## Caenorhabditis elegans C08E8.4 – NADAR domain-containing protein

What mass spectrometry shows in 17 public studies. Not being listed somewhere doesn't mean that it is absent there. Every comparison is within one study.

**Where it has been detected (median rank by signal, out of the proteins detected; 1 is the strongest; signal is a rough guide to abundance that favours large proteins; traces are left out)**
• dauer larva	no. 590 of 3100 (1 study)
• adult worm	no. 590 of 2100 (1 study)
• whole worm	no. 850 of 1400 (1 study)
• larva	no. 1800 of 3300 (1 study)
• whole organism	no. 2200 of 3800 (5 studies, 1600 to 3100)
• whole animal	no. 2100 of 3300 (2 studies, 1500 to 2800)
• whole body	no. 2800 of 4900 (2 studies, 2300 to 3400)
• young adult	no. 3000 of 4900 (1 study)

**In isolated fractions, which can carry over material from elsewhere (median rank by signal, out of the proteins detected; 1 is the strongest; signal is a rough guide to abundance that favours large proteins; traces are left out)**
• whole-animal lysate, insoluble fraction	no. 370 of 2700 (1 study)
• whole-animal lysate, soluble fraction	no. 540 of 4000 (1 study)

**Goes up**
• UV-B (60 mJ/cm2, 6 h) vs mock treatment [whole L1 larvae of Caenorhabditis elegans (wild type N2)]: 3.2-fold (n=5)
• UV-B (60 mJ/cm2, 6 h) vs mock treatment [whole L1 larvae of Caenorhabditis elegans lin-52(n771) mutants]: 3-fold (n=5)
• added Sip1 vs no added chaperone [insoluble fraction of lysate from non-synchronized hsp-17 deletion Caenorhabditis elegans heated at 37 °C]: 1.5-fold (n=4)
• day 5 vs day 1 of adulthood, wild type [whole adult C. elegans worms]: 2.3-fold (n=4)
• day 15 vs day 1 of adulthood, wild type [whole adult C. elegans worms]: 3.3-fold (n=4)
• adult day 12 vs adult day 2, both control RNAi [whole adult Caenorhabditis elegans worms fed E. coli HT115]: 4.7-fold (n=5)
• Pseudomonas aeruginosa PA14 infection vs E. coli OP50 in wild-type worms [whole adult Caenorhabditis elegans wild-type N2 worms]: 11-fold (n=5)

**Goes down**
• adult day 10 vs adult day 1 [single whole adult Caenorhabditis elegans worms]: 1.5-fold (n=10)
• L3 larvae (exiting dauer) vs dauer larvae [whole daf-2(e1370) mutant Caenorhabditis elegans larvae]: 13-fold (n=3)
• added Sip1 vs no added chaperone [soluble fraction of lysate from non-synchronized hsp-17 deletion Caenorhabditis elegans heated at 37 °C]: 1.6-fold (n=4)
• ncl-1 RNAi vs control RNAi at adult day 2 [whole adult Caenorhabditis elegans worms fed E. coli HT115]: 1.9-fold (n=5)
• ncl-1 RNAi vs control RNAi at adult day 6 [whole adult Caenorhabditis elegans worms fed E. coli HT115]: 2.4-fold (n=5)
• 200 µg/mL silica nanoparticles vs water mock control [whole 4-day-old adult Caenorhabditis elegans EG1285 unc-47p::GFP GABAergic reporter worms]: 1.6-fold (n=6)

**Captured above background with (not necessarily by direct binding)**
• anti-Lys48-linked polyubiquitin IP vs anti-FLAG control IP [immunoprecipitates from wild-type Caenorhabditis elegans at day 5 of adulthood]: quantified only in K48 polyUb IP (n=3)